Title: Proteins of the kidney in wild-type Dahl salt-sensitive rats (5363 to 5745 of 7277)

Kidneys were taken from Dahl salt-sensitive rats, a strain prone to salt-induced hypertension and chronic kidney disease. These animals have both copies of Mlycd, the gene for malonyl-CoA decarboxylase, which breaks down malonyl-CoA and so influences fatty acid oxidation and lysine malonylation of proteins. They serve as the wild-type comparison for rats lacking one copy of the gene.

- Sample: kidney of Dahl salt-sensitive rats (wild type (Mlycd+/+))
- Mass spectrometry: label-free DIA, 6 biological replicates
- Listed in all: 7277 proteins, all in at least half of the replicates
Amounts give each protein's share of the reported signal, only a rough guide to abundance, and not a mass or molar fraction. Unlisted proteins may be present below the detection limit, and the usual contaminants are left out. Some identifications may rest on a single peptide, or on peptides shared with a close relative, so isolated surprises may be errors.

5363. Ig-like domain-containing protein (AABR07034730.2) — 5 ppm
5364. Serine/threonine-protein kinase 10 (Stk10) — 5 ppm
5365. Trinucleotide repeat containing adaptor 6B (Tnrc6b) — 5 ppm
5366. Glutathione peroxidase 2 (Gpx2) — 5 ppm
5367. Ig-like domain-containing protein (ENSRNOG00000070192) — 5 ppm, seen in 5 of 6
5368. Diacylglycerol kinase alpha (Dgka) — 5 ppm
5369. RNA polymerase-associated protein LEO1 (Leo1) — 5 ppm
5370. MARVEL domain containing 3 (Marveld3) — 5 ppm
5371. Calcium/calmodulin-dependent protein kinase type 1 (Camk1) — 5 ppm
5372. Pyridoxal phosphate phosphatase PHOSPHO2 (Phospho2) — 5 ppm
5373. 1-phosphatidylinositol 4,5-bisphosphate phosphodiesterase beta-4 (Plcb4) — 4.9 ppm
5374. RGP1 homolog, RAB6A GEF complex partner 1 (Rgp1) — 4.9 ppm
5375. Protein farnesyltransferase subunit beta (Fntb) — 4.9 ppm
5376. A0A8I6APA0 — 4.9 ppm
5377. Inactive rhomboid protein 1 (Rhbdf1) — 4.9 ppm
5378. Importin subunit alpha (Kpna2) — 4.9 ppm
5379. Phosphatidylinositol 4,5-bisphosphate 3-kinase catalytic subunit alpha isoform (Pik3ca) — 4.9 ppm
5380. Sosondowah ankyrin repeat domain family member B (Sowahb) — 4.9 ppm
5381. F1LR12 — 4.9 ppm
5382. A0A0G2K764 — 4.9 ppm
5383. Solute carrier family 39 member 10 (Slc39a10) — 4.9 ppm
5384. Ankyrin repeat and IBR domain-containing protein 1 (Ankib1) — 4.9 ppm
5385. Cyclin-dependent kinase 1 (Cdk1) — 4.9 ppm
5386. Importin subunit alpha-5 (Kpna1) — 4.9 ppm
5387. Replication factor C subunit 2 (Rfc2) — 4.9 ppm
5388. 5'-nucleotidase, cytosolic IA (Nt5c1a) — 4.9 ppm
5389. Vesicle-trafficking protein SEC22b (Sec22b) — 4.9 ppm
5390. Coiled-coil domain containing 12 (Ccdc12) — 4.9 ppm
5391. Actin binding LIM protein family, member 3 (Ablim3) — 4.9 ppm
5392. Family with sequence similarity 83, member H (Fam83h) — 4.9 ppm
5393. Nuclear factor NF-kappa-B p105 subunit (Nfkb1) — 4.9 ppm
5394. Antigen peptide transporter 2 (Tap2) — 4.9 ppm
5395. NEDD4-binding protein 1 (N4bp1) — 4.9 ppm
5396. Protein phosphatase 4, regulatory subunit 2 (Ppp4r2) — 4.9 ppm
5397. Zinc finger protein 638 (Zfp638) — 4.9 ppm
5398. A0A8I6AVR1 — 4.9 ppm
5399. Pericentriolar material 1 (Pcm1) — 4.9 ppm
5400. Transcription initiation factor TFIID subunit 5 (Taf5) — 4.9 ppm
5401. NHS like 3 (Nhsl3) — 4.9 ppm
5402. Outer kinetochore KNL1 complex subunit ZWINT (Zwint) — 4.9 ppm
5403. Coiled-coil domain containing 9 (Ccdc9) — 4.9 ppm
5404. General transcription factor IIIC subunit 4 (Gtf3c4) — 4.9 ppm
5405. Q2M2S1 — 4.9 ppm
5406. Periodic tryptophan protein 2 homolog (Pwp2) — 4.8 ppm
5407. B2RYI4 — 4.8 ppm
5408. Taxilin gamma (Txlng) — 4.8 ppm
5409. Phosphatidylinositol 3,4,5-trisphosphate 3-phosphatase and dual-specificity protein phosphatase PTEN (Pten) — 4.8 ppm
5410. B5DEG7 — 4.8 ppm
5411. Lymphoid enhancer-binding factor 1 (Lef1) — 4.8 ppm
5412. MLLT1, super elongation complex subunit (Mllt1) — 4.8 ppm, seen in 5 of 6
5413. Metallo-beta-lactamase domain-containing protein 1 (Mblac1) — 4.8 ppm
5414. Matrix metalloproteinase-14 (Mmp14) — 4.8 ppm
5415. TLE family member 5 (Tle5) — 4.8 ppm, seen in 5 of 6
5416. Trans-Golgi network integral membrane protein TGN38 (Ttgn1) — 4.8 ppm
5417. Pre-mRNA-splicing factor 18 (Prpf18) — 4.8 ppm
5418. Ribosomal RNA processing 12 (Rrp12) — 4.8 ppm
5419. Ribonuclease P protein subunit p25 (Rpp25) — 4.8 ppm
5420. ERO1-like protein alpha (Ero1a) — 4.8 ppm
5421. Pre-mRNA-splicing factor SYF1 (Xab2) — 4.8 ppm
5422. Lipoyl amidotransferase LIPT1, mitochondrial (Lipt1) — 4.8 ppm
5423. Glutamyl-tRNA(Gln) amidotransferase subunit C, mitochondrial (Gatc) — 4.8 ppm
5424. NADH:ubiquinone oxidoreductase subunit B2 (Adck2) — 4.8 ppm
5425. Golgin subfamily A member 1 (Golga1) — 4.8 ppm
5426. Vacuolar fusion protein MON1 homolog (Mon1a) — 4.8 ppm
5427. Growth hormone receptor (Ghr) — 4.8 ppm
5428. Magnesium transporter MRS2 homolog, mitochondrial (Mrs2) — 4.8 ppm
5429. Vesicle-associated membrane protein 4 (Vamp4) — 4.8 ppm
5430. Cytospin-A (Specc1l) — 4.7 ppm
5431. Palmitoyltransferase ZDHHC5 (Zdhhc5) — 4.7 ppm
5432. Follistatin-related protein 1 (Fstl1) — 4.7 ppm
5433. Cell growth-regulating nucleolar protein (Lyar) — 4.7 ppm
5434. Ubiquitin carboxyl-terminal hydrolase 32 (Usp32) — 4.7 ppm
5435. Elongator complex protein 4 (Elp4) — 4.7 ppm
5436. Phosphatidylinositol 4,5-bisphosphate 3-kinase catalytic subunit beta isoform (Pik3cb) — 4.7 ppm
5437. Non-lysosomal glucosylceramidase (Gba2) — 4.7 ppm
5438. Trafficking kinesin protein 1 (Trak1) — 4.7 ppm
5439. Dachshund family transcription factor 1 (Dach1) — 4.7 ppm
5440. Collagen alpha-2(I) chain (Col1a2) — 4.7 ppm
5441. High mobility group nucleosome binding domain 1 (Hmgn1) — 4.7 ppm
5442. Probable ATP-dependent RNA helicase DDX27 (Ddx27) — 4.7 ppm
5443. Poly(rC) binding protein 1 (Pcbp1) — 4.7 ppm
5444. Nucleic acid dioxygenase ALKBH1 (Alkbh1) — 4.7 ppm
5445. Mediator of RNA polymerase II transcription subunit 22 (Med22) — 4.7 ppm
5446. RNA binding protein fox-1 homolog 2 (Rbfox2) — 4.7 ppm
5447. P2X purinoceptor 4 (P2rx4) — 4.7 ppm
5448. Apolipoprotein B-100 (Apob) — 4.7 ppm
5449. NCK associated protein 1 like (Nckap1l) — 4.7 ppm
5450. A0A8I5ZW76 — 4.7 ppm
5451. Glycylpeptide N-tetradecanoyltransferase (Nmt2) — 4.7 ppm
5452. E3 ubiquitin-protein ligase RNF5 (Rnf5) — 4.7 ppm
5453. YTH domain-containing family protein (Ythdf3) — 4.7 ppm
5454. Telomerase RNA component interacting RNase (Trir) — 4.7 ppm
5455. Soluble calcium-activated nucleotidase 1 (Cant1) — 4.7 ppm
5456. Vir like m6A methyltransferase associated (Virma) — 4.6 ppm
5457. A0A8I6AIU4 — 4.6 ppm, seen in 4 of 6
5458. Nucleoside diphosphate-linked moiety X motif 6 (Nudt6) — 4.6 ppm
5459. N-acyl-phosphatidylethanolamine-hydrolyzing phospholipase D (Napepld) — 4.6 ppm
5460. Complement C1r subcomponent (C1r) — 4.6 ppm
5461. FAT atypical cadherin 1 (Fat1) — 4.6 ppm
5462. pre-rRNA 2'-O-ribose RNA methyltransferase FTSJ3 (Ftsj3) — 4.6 ppm
5463. 5'-(N(7)-methylguanosine 5'-triphospho)-[mRNA] hydrolase (Dcp1a) — 4.6 ppm
5464. D3ZEN2 — 4.6 ppm, seen in 5 of 6
5465. Alpha/beta hydrolase domain-containing protein 17C (Abhd17c) — 4.6 ppm
5466. Pre-mRNA-splicing factor RBM22 (Rbm22) — 4.6 ppm
5467. Carboxylic ester hydrolase (Ces2i) — 4.6 ppm
5468. GATA zinc finger domain containing 2B (Gatad2b) — 4.6 ppm
5469. Mortality factor 4-like protein 1 (Morf4l1) — 4.6 ppm
5470. Signal-induced proliferation-associated 1-like protein 1 (Sipa1l1) — 4.6 ppm
5471. Wings apart-like protein homolog (Wapl) — 4.6 ppm
5472. Reticulophagy regulator 1 (Retreg1) — 4.6 ppm
5473. Cartilage oligomeric matrix protein (Comp) — 4.6 ppm
5474. Protein FAM76B (Fam76b) — 4.6 ppm
5475. Glutaminyl-peptide cyclotransferase-like protein (Qpctl) — 4.6 ppm
5476. A0A8I6A9M1 — 4.6 ppm
5477. Inositol polyphosphate 5-phosphatase OCRL (Ocrl) — 4.6 ppm
5478. RNA ligase 1 (Q6AXM9) — 4.6 ppm
5479. Potassium channel tetramerization domain containing 6 (Kctd6) — 4.5 ppm
5480. Dentin matrix acidic phosphoprotein 1 (Dmp1) — 4.5 ppm
5481. Complement C2 (C2) — 4.5 ppm
5482. Platelet-derived growth factor receptor alpha (Pdgfra) — 4.5 ppm
5483. SLX9 ribosome biogenesis factor (Slx9) — 4.5 ppm
5484. Queuine tRNA-ribosyltransferase catalytic subunit 1 (Qtrt1) — 4.5 ppm
5485. Phosphatidylinositol 4-kinase beta (Pi4kb) — 4.5 ppm
5486. General transcription factor IIIC subunit 3 (Gtf3c3) — 4.5 ppm
5487. Protein kinase C epsilon type (Prkce) — 4.5 ppm
5488. Guanine nucleotide exchange factor DBS (Mcf2l) — 4.5 ppm
5489. Ring finger protein 214 (Rnf214) — 4.5 ppm
5490. FAS-associated death domain protein (Fadd) — 4.5 ppm
5491. Integrin beta-3 (Itgb3) — 4.5 ppm
5492. PHD finger protein 14 (Phf14) — 4.5 ppm
5493. GATOR complex protein NPRL3 (Nprl3) — 4.5 ppm
5494. Tensin-4 (Tns4) — 4.5 ppm
5495. Carbonic anhydrase-related protein (Ca8) — 4.5 ppm
5496. Zinc transporter 6 (Slc30a6) — 4.5 ppm
5497. Myosin-6 (Myh6) — 4.5 ppm
5498. DNA ligase (Lig4) — 4.5 ppm
5499. Bicaudal D homolog 2 (Drosophila) (Bicd2) — 4.5 ppm
5500. Transforming growth factor beta-1-induced transcript 1 protein (Tgfb1i1) — 4.5 ppm
5501. Q5PPI6 — 4.5 ppm
5502. Q4FZY2 — 4.5 ppm
5503. A0A8I5ZQQ9 — 4.5 ppm
5504. ArfGAP with SH3 domain, ankyrin repeat and PH domain 2 (Asap2) — 4.5 ppm
5505. SH3 and PX domain-containing protein 2B (Sh3pxd2b) — 4.5 ppm
5506. Gem-interacting protein (Gmip) — 4.5 ppm
5507. Unconventional myosin-X (Myo10) — 4.5 ppm
5508. Exosome complex component RRP4 (Exosc2) — 4.5 ppm
5509. Alpha-ketoglutarate-dependent dioxygenase alkB homolog 7, mitochondrial (Alkbh7) — 4.4 ppm
5510. Septin (Septin6) — 4.4 ppm
5511. Dual specificity protein phosphatase 23 (Dusp23) — 4.4 ppm
5512. Procollagen C-endopeptidase enhancer 1 (Pcolce) — 4.4 ppm
5513. Attractin-like protein 1 (Atrnl1) — 4.4 ppm, seen in 5 of 6
5514. Protein O-mannosyl-transferase 1 (Pomt1) — 4.4 ppm
5515. Calcium/calmodulin-dependent protein kinase type II subunit delta (Camk2d) — 4.4 ppm
5516. Amyloid-beta A4 precursor protein-binding family A member 3 (Apba3) — 4.4 ppm
5517. BAF chromatin remodeling complex subunit BCL7B (Bcl7b) — 4.4 ppm
5518. PGAP2-interacting protein (Cwh43) — 4.4 ppm
5519. Dedicator of cytokinesis 6 (Dock6) — 4.4 ppm
5520. Cell adhesion molecule 1 (Cadm1) — 4.4 ppm
5521. Coiled-coil domain-containing protein 117 (Ccdc117) — 4.4 ppm
5522. Palmitoyltransferase ZDHHC3 (Zdhhc3) — 4.4 ppm
5523. GB1/RHD3-type G domain-containing protein (ENSRNOG00000066766) — 4.4 ppm
5524. B2RZ68 — 4.4 ppm
5525. Phosphofurin acidic cluster sorting protein 2 (Pacs2) — 4.4 ppm
5526. Neutrophil cytosolic factor 1 (Ncf1) — 4.4 ppm
5527. Translocase of inner mitochondrial membrane 17b (Timm17b) — 4.4 ppm
5528. Nucleoporin NUP188 (Nup188) — 4.4 ppm
5529. Integrin beta-6 (Itgb6) — 4.4 ppm
5530. HAUS augmin-like complex, subunit 4 (Haus4) — 4.4 ppm
5531. DNA replication licensing factor MCM4 (Mcm4) — 4.4 ppm
5532. Tubulin alpha chain (Tubal3) — 4.4 ppm
5533. Large ribosomal subunit protein mL54 (Mrpl54) — 4.4 ppm
5534. Epiplakin 1 (Eppk1) — 4.4 ppm
5535. EF-hand calcium binding domain 14 (Efcab14) — 4.4 ppm
5536. Complement factor H-related 2 (Cfhr2) — 4.4 ppm
5537. LINE-1 retrotransposable element ORF1 protein (Slx4ip) — 4.4 ppm
5538. Complement C1q tumor necrosis factor-related protein 5 (C1qtnf5) — 4.4 ppm
5539. Receptor expression-enhancing protein 6 (Reep6) — 4.4 ppm
5540. Mediator of RNA polymerase II transcription subunit 17 (Med17) — 4.4 ppm
5541. Phospholipid scramblase 1 (Plscr1) — 4.4 ppm
5542. Paracaspase (Malt1) — 4.4 ppm
5543. Synaptogyrin-2 (Syngr2) — 4.4 ppm
5544. Lithostathine (Reg1) — 4.4 ppm
5545. Golgi SNAP receptor complex member 2 (Gosr2) — 4.4 ppm
5546. Complement C1s subcomponent (C1s) — 4.4 ppm
5547. Multiple epidermal growth factor-like domains protein 9 (Megf9) — 4.4 ppm, seen in 5 of 6
5548. TGF-beta activated kinase 1/MAP3K7 binding protein 1 (Tab1) — 4.3 ppm
5549. BTB domain containing 2 (Btbd2) — 4.3 ppm
5550. BRCA1 interacting helicase 1 (Ints2) — 4.3 ppm
5551. Basic helix-loop-helix ARNT like 2 (Bmal2) — 4.3 ppm, seen in 3 of 6
5552. Tetratricopeptide repeat protein 5 (Ttc5) — 4.3 ppm
5553. DNA (cytosine-5)-methyltransferase 3A (Dnmt3a) — 4.3 ppm
5554. Tumor necrosis factor receptor type 1-associated DEATH domain protein (Tradd) — 4.3 ppm
5555. Signal-induced proliferation-associated 1 like 3 (Sipa1l3) — 4.3 ppm
5556. Tumor suppressor candidate 1 (Tusc1) — 4.3 ppm
5557. Zinc finger protein 512 (Zfp512) — 4.3 ppm
5558. Latent-transforming growth factor beta-binding protein 4 (Ltbp4) — 4.3 ppm
5559. U3 small nucleolar RNA-associated protein 15 homolog (Utp15) — 4.3 ppm
5560. A0A8I6AIE9 — 4.3 ppm
5561. Bile acid receptor (Nr1h4) — 4.3 ppm
5562. SOS Ras/Rac guanine nucleotide exchange factor 1 (Sos1) — 4.3 ppm
5563. High mobility group protein 20A (Hmg20a) — 4.3 ppm
5564. DENN domain containing 1B (Dennd1b) — 4.3 ppm
5565. A0A0U1RS29 — 4.3 ppm
5566. C3H1-type domain-containing protein (ENSRNOG00000066862) — 4.3 ppm
5567. RNA-binding protein 33 (Rbm33) — 4.3 ppm
5568. Q5XI86 — 4.3 ppm
5569. Monocarboxylate transporter 13 (Slc16a13) — 4.3 ppm, seen in 5 of 6
5570. AKT1 substrate 1 (Akt1s1) — 4.3 ppm
5571. non-specific serine/threonine protein kinase (Map4k4) — 4.2 ppm
5572. DNA mismatch repair protein Msh2 (Msh2) — 4.2 ppm
5573. Zinc finger, SWIM-type containing 8 (Zswim8) — 4.2 ppm
5574. Cysteine protease (Atg4c) — 4.2 ppm
5575. Atrial natriuretic peptide receptor 3 (Npr3) — 4.2 ppm
5576. Bile salt export pump (Abcb11) — 4.2 ppm, seen in 5 of 6
5577. P2R1A-PPP2R2A-interacting phosphatase regulator 1 (Pabir1) — 4.2 ppm, seen in 5 of 6
5578. Merlin (Nf2) — 4.2 ppm
5579. Desmocollin 2 (Dsc2) — 4.2 ppm
5580. Inter-alpha-trypsin inhibitor heavy chain 2 (Itih2) — 4.2 ppm
5581. Retinaldehyde dehydrogenase 3 (Aldh1a3) — 4.2 ppm
5582. TNFAIP3 interacting protein 1 (Tnip1) — 4.2 ppm
5583. B2RZB0 — 4.2 ppm
5584. Frizzled-1 (Fzd1) — 4.2 ppm
5585. LIM domain-containing protein 1 (Limd1) — 4.2 ppm
5586. POU domain, class 2, transcription factor 1 (Pou2f1) — 4.2 ppm
5587. Ribonuclease L (Rnasel) — 4.2 ppm
5588. 5-cytosine rRNA methyltransferase NSUN4 (Nsun4) — 4.2 ppm
5589. Calcium/calmodulin-dependent protein kinase II inhibitor 1 (Camk2n1/Camk2n2) — 4.2 ppm, seen in 5 of 6
5590. Nucleolar complex protein 3 homolog (Noc3l) — 4.2 ppm
5591. Death-associated protein kinase 2 (Dapk2) — 4.2 ppm
5592. Zinc finger protein 771 (Zfp771) — 4.2 ppm
5593. Pyrroline-5-carboxylate reductase 2 (Pycr2) — 4.2 ppm
5594. Two pore calcium channel protein 1 (Tpcn1) — 4.2 ppm
5595. Hexosyltransferase (B3gnt2) — 4.2 ppm
5596. Tyrosine-protein kinase JAK2 (Jak2) — 4.2 ppm
5597. Plexin-A1 (Plxna1) — 4.2 ppm
5598. ubiquitinyl hydrolase 1 (Otud4) — 4.2 ppm
5599. Mitogen-activated protein kinase kinase kinase 20 (Map3k20) — 4.2 ppm
5600. Peroxisomal biogenesis factor 3 (Pex3) — 4.2 ppm
5601. Golgi reassembly-stacking protein 2 (Gorasp2) — 4.2 ppm
5602. THUMP domain containing 3 (Thumpd3) — 4.2 ppm
5603. Rap guanine nucleotide exchange factor 3 (Rapgef3) — 4.2 ppm
5604. Nucleolar protein 6 (Nol6) — 4.2 ppm
5605. Integrator complex subunit 1 (Ints1) — 4.2 ppm
5606. Bifunctional heparan sulfate N-deacetylase/N-sulfotransferase 1 (Ndst1) — 4.2 ppm
5607. A0A0G2K3D7 — 4.2 ppm
5608. 12S rRNA N(4)-cytidine methyltransferase METTL15 (Mettl15) — 4.2 ppm
5609. Sulfhydryl oxidase (Qsox2) — 4.2 ppm
5610. HEAT repeat-containing protein 5B (Heatr5a) — 4.1 ppm
5611. Peptidase inhibitor 16 (Pi16) — 4.1 ppm
5612. Ig-like domain-containing protein (AABR07034729.1) — 4.1 ppm, seen in 5 of 6
5613. tRNA-yW synthesizing protein 5 (Tyw5) — 4.1 ppm
5614. Protein phosphatase 4, regulatory subunit 3B (Ppp4r3b) — 4.1 ppm
5615. Tripartite motif-containing protein 26 (Trim26) — 4.1 ppm
5616. Ras homolog family member D (Rhod) — 4.1 ppm
5617. DIS3-like exonuclease 1 (Dis3l) — 4.1 ppm
5618. Cyclic AMP-responsive element-binding protein 1 (Creb1) — 4.1 ppm
5619. N-acylneuraminate-9-phosphatase (Nanp) — 4.1 ppm
5620. Cilia- and flagella-associated protein 36 (Cfap36) — 4.1 ppm
5621. Selenoprotein F (Selenof) — 4.1 ppm
5622. A0A8I5ZW20 — 4.1 ppm
5623. Endonuclease domain containing 1 (Endod1) — 4.1 ppm
5624. Glycosylated lysosomal membrane protein (Glmp) — 4.1 ppm
5625. Coiled-coil domain containing 85C (Ccdc85c) — 4.1 ppm
5626. FAM20B, glycosaminoglycan xylosylkinase (Fam20b) — 4.1 ppm
5627. tRNA-splicing endonuclease subunit SEN15 (Tsen15) — 4.1 ppm
5628. Vesicle transport through interaction with t-SNAREs homolog 1A (Vti1a) — 4.1 ppm, seen in 5 of 6
5629. Inhibitor of nuclear factor kappa-B kinase subunit beta (Ikbkb) — 4.1 ppm
5630. Glycosyltransferase 8 domain-containing protein 1 (Glt8d1) — 4.1 ppm
5631. Mitochondrial translation release factor in rescue (Mtrfr) — 4.1 ppm
5632. Tyrosine-protein phosphatase non-receptor type 21 (Ptpn21) — 4.1 ppm
5633. Cystatin-B (Cstb) — 4.1 ppm
5634. Dynein light chain 1, cytoplasmic (Dynll1) — 4.1 ppm
5635. Succinate dehydrogenase assembly factor 2, mitochondrial (Sdhaf2) — 4.1 ppm
5636. DnaJ heat shock protein family (Hsp40) member C6 (Dnajc6) — 4.1 ppm
5637. mitogen-activated protein kinase kinase kinase (Map3k15) — 4.1 ppm
5638. Cytohesin 4 (Cyth4) — 4.1 ppm
5639. Acyl-CoA-binding domain-containing protein 6 (Acbd6) — 4.1 ppm
5640. Amyloid beta precursor like protein 2 (Aplp2) — 4.1 ppm
5641. Collagen alpha-1(V) chain (Col5a1) — 4.1 ppm
5642. Intraflagellar transport 20 (Ift20) — 4.1 ppm
5643. Cytokine receptor-like factor 3 (Crlf3) — 4.1 ppm
5644. Glutamine-rich 1 (Qrich1) — 4.1 ppm
5645. Junction mediating and regulatory protein, p53 cofactor (Jmy) — 4.1 ppm
5646. Solute carrier family 25 (pyrimidine nucleotide carrier ), member 36-like 1 (Slc25a36l1) — 4.1 ppm
5647. HECT domain E3 ubiquitin protein ligase 4 (Hectd4) — 4.1 ppm
5648. Pumilio homolog 1 (Pum1) — 4 ppm
5649. Tissue factor (Il10rb) — 4 ppm
5650. Target of EGR1 protein 1 (Toe1) — 4 ppm
5651. Tetratricopeptide repeat protein 39C (Ttc39c) — 4 ppm
5652. Protein KTI12 homolog (Kti12) — 4 ppm
5653. [Pyruvate dehydrogenase [acetyl-transferring]]-phosphatase 1, mitochondrial (Pdp1) — 4 ppm
5654. 3',5'-cyclic-AMP phosphodiesterase 4C (Pde4c) — 4 ppm
5655. Major prion protein (Prnp) — 4 ppm
5656. NHS-like protein 2 (Nhsl2) — 4 ppm
5657. Homeobox protein Hox-D9 (Hoxd9/Hoxa7/Hoxb8) — 4 ppm
5658. Oxidation resistance protein 1 (Oxr1) — 4 ppm
5659. Ubiquitin-like 7 (Ubl7) — 4 ppm
5660. AN1-type zinc finger protein 6 (Zfand6) — 4 ppm
5661. peptidylprolyl isomerase (Fkbp10) — 4 ppm
5662. Ubiquitin-protein ligase E3B (Ube3b) — 4 ppm
5663. Transmembrane 7 superfamily member 3 (Tm7sf3) — 4 ppm
5664. Ribosome production factor 2 homolog (Rpf2) — 4 ppm
5665. Hepatocyte nuclear factor 1-alpha (Hnf1a) — 4 ppm
5666. Golgi membrane protein 1 (Golm1) — 4 ppm
5667. Methylosome subunit pICln (Clns1a) — 4 ppm
5668. Cytohesin-2 (Cyth2) — 4 ppm
5669. Calpain-5 (Capn5) — 4 ppm
5670. Lymphocyte antigen 9 (Ly9) — 4 ppm
5671. Family with sequence similarity 114, member A1 (Fam114a1) — 4 ppm
5672. Purine-rich element binding protein G (Purg) — 4 ppm
5673. G3V785 — 4 ppm
5674. Cell cycle checkpoint control protein (Rad9a) — 4 ppm
5675. Integrin subunit alpha 9 (Itga9) — 4 ppm
5676. tRNA (adenine(58)-N(1))-methyltransferase non-catalytic subunit TRM6 (Trmt6) — 4 ppm
5677. Fatty acyl-CoA reductase 1 (Far1) — 4 ppm
5678. Splicing factor 3B subunit 5 (Sf3b5) — 4 ppm
5679. DNA repair protein XRCC4 (Xrcc4) — 3.9 ppm
5680. Selenoprotein M (Selenom) — 3.9 ppm
5681. Ubiquitin-conjugating enzyme E2 D3 (Ube2d3) — 3.9 ppm
5682. Negative elongation factor E (Nelfe) — 3.9 ppm
5683. Dolichyl-phosphate-mannose--protein mannosyltransferase (Pomt2) — 3.9 ppm
5684. CBFA2/RUNX1 partner transcriptional co-repressor 2 (Cbfa2t2) — 3.9 ppm
5685. Ras association (RalGDS/AF-6) and pleckstrin homology domains 1 (Raph1) — 3.9 ppm
5686. Protein ABHD13 (Abhd13) — 3.9 ppm
5687. Misshapen-like kinase 1 (Mink1) — 3.9 ppm
5688. Ribonuclease P protein subunit p29 (Pop4) — 3.9 ppm, seen in 5 of 6
5689. Cysteine-rich PDZ-binding protein (Cript) — 3.9 ppm, seen in 5 of 6
5690. 18S rRNA (pseudouridine(1248)-N1)-methyltransferase (Emg1) — 3.9 ppm
5691. Similar to human chromosome 11 open reading frame 98 (C1h11orf98) — 3.9 ppm
5692. Secernin-1 (Scrn1) — 3.9 ppm
5693. TNF receptor-associated factor (Traf2) — 3.9 ppm
5694. Centrosomal protein 135 (Cep135) — 3.9 ppm
5695. mitogen-activated protein kinase kinase (Map2k3) — 3.9 ppm
5696. Ankyrin repeat domain 40 (Ankrd40) — 3.9 ppm
5697. GRIP and coiled-coil domain-containing protein 1 (Gcc1) — 3.9 ppm
5698. DDB1 and CUL4 associated factor 1 (Dcaf1) — 3.9 ppm
5699. A0A0G2K920 — 3.9 ppm
5700. Epithelial discoidin domain-containing receptor 1 (Ddr1) — 3.9 ppm
5701. Cytochrome c oxidase subunit 1 (Mt-co1) — 3.9 ppm
5702. A0A8I6AS20 — 3.9 ppm
5703. Matrilin 3 (Matn3) — 3.9 ppm
5704. Protein C1orf43 homolog (Q5XII8) — 3.9 ppm
5705. Proteasome assembly chaperone 1 (Psmg1) — 3.9 ppm
5706. WD repeat domain 33 (Wdr33) — 3.9 ppm
5707. Alpha-endosulfine (Ensa) — 3.9 ppm
5708. STEAP family member 1 (Steap1) — 3.9 ppm
5709. WD repeat-containing protein 55 (Wdr55) — 3.9 ppm
5710. Adenylate cyclase type 6 (Adcy6) — 3.9 ppm
5711. CMP-N-acetylneuraminate-beta-galactosamide-alpha-2,3-sialyltransferase 1 (St3gal1) — 3.9 ppm
5712. Mitochondrial ribosomal protein S18A (Mrps18a) — 3.9 ppm
5713. Coiled-coil domain containing 88C (Ccdc88c) — 3.9 ppm
5714. Inhibitor of nuclear factor kappa-B kinase-interacting protein (Ikbip) — 3.9 ppm, seen in 3 of 6
5715. Adenylyl cyclase-associated protein 2 (Cap2) — 3.9 ppm, seen in 5 of 6
5716. Ribonuclease H2 subunit A (Rnaseh2a) — 3.9 ppm
5717. Transmembrane protein 222 (Tmem222) — 3.9 ppm
5718. Exportin-5 (Xpo5) — 3.9 ppm
5719. Endophilin-A1 (Sh3gl2) — 3.9 ppm
5720. Pseudouridylate synthase 7 homolog (Pus7) — 3.9 ppm
5721. Q5BK21 — 3.9 ppm
5722. Peroxisomal leader peptide-processing protease (Tysnd1) — 3.9 ppm
5723. Structural maintenance of chromosomes protein (Smc4) — 3.9 ppm
5724. DnaJ homolog subfamily C member 25 (Dnajc25) — 3.9 ppm, seen in 5 of 6
5725. Leukocyte receptor cluster member 9 (Leng9) — 3.9 ppm
5726. Centromere protein C (Cenpc) — 3.8 ppm
5727. NF-kappa-B-activating protein (Nkap) — 3.8 ppm
5728. Prothymosin alpha (Ptma) — 3.8 ppm
5729. Protein HIRA (Hira) — 3.8 ppm
5730. Anoctamin (Ano9) — 3.8 ppm
5731. Cathepsin F (Ctsf) — 3.8 ppm
5732. Rho GTPase activating protein 45 (Arhgap45) — 3.8 ppm
5733. Ig-like domain-containing protein (ENSRNOG00000065855) — 3.8 ppm, seen in 5 of 6
5734. Dipeptidase 2 (Dpep2) — 3.8 ppm
5735. Tumor necrosis factor alpha-induced protein 8-like protein 2 (Tnfaip8l2) — 3.8 ppm, seen in 5 of 6
5736. D3ZTJ7 — 3.8 ppm
5737. Rho GTPase-activating protein 29 (Arhgap29) — 3.8 ppm
5738. Potassium channel tetramerization domain containing 21 (Kctd21) — 3.8 ppm
5739. 26S proteasome non-ATPase regulatory subunit 10 (Psmd10) — 3.8 ppm
5740. DNA (cytosine-5)-methyltransferase 1 (Dnmt1) — 3.8 ppm
5741. Adenosine 3'-phospho 5'-phosphosulfate transporter 2 (Slc35b3) — 3.8 ppm
5742. Rho guanine nucleotide exchange factor 40 (Arhgef40) — 3.8 ppm
5743. Solute carrier family 39 member 5 (Slc39a5) — 3.8 ppm, seen in 5 of 6
5744. ATP-binding cassette sub-family C member 10 (Abcc10) — 3.8 ppm
5745. A0A0G2JTJ9 — 3.8 ppm